BT_2080 – UPF0597 protein BT_2080 in Bacteroides thetaiotaomicron

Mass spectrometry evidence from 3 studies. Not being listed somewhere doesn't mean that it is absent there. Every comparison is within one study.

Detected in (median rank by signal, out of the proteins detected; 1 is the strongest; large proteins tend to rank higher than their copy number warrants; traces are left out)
* cultured cells	#1300 of 2100 (2 studies)
* cultured cells (Bacteroides thetaiotaomicron with Agathobacter rectalis)	#1300 of 2000 (1 study)

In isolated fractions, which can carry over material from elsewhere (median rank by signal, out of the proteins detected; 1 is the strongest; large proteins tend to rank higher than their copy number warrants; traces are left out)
* cultured cells, membranes	#550 of 3200 (1 study)